## TG 18:2_29:0

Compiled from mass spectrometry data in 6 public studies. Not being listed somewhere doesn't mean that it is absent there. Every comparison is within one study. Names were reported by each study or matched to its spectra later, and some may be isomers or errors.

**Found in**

• blood plasma (Homo sapiens) — 3 studies
• blood serum (Homo sapiens) — 1 study
• liver (Mus musculus) — 1 study

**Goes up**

• TLR2 ligand (48 h) vs no ligand, both preloaded with acetylated LDL — bone marrow-derived macrophages from male C57BL/6J mice — 2.1-fold (n=4)
• TLR3 ligand (48 h) vs no ligand, both preloaded with acetylated LDL — bone marrow-derived macrophages from male C57BL/6J mice — 3.8-fold (n=4)
• TLR4 ligand (48 h) vs no ligand, both preloaded with acetylated LDL — bone marrow-derived macrophages from male C57BL/6J mice — 9.9-fold (n=4)
• TLR7 ligand (48 h) vs no ligand, both preloaded with acetylated LDL — bone marrow-derived macrophages from male C57BL/6J mice — 8.5-fold (n=4)
• TLR9 ligand (48 h) vs no ligand, both preloaded with acetylated LDL — bone marrow-derived macrophages from male C57BL/6J mice — 3-fold (n=4)

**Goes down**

• chronic 10% CCl4 vs olive oil control — liver of adult male mice — 2.8-fold (n=6)